## ARHGEF1 – Rho guanine nucleotide exchange factor 1, Chlorocebus sabaeus [A0A0D9S117]

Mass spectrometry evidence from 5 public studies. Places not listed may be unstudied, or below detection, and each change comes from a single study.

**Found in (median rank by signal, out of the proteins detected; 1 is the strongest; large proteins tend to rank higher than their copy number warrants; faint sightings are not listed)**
COS-7 cells  rank 1100 of 7900 (1 study)
Vero E6 cells (Chlorocebus sabaeus with Severe acute respiratory syndrome coronavirus 2)  rank 1200 of 4300 (4 studies, 820 to 2000)
Vero E6 cells  rank 1400 of 5100 (2 studies, 1200 to 1500)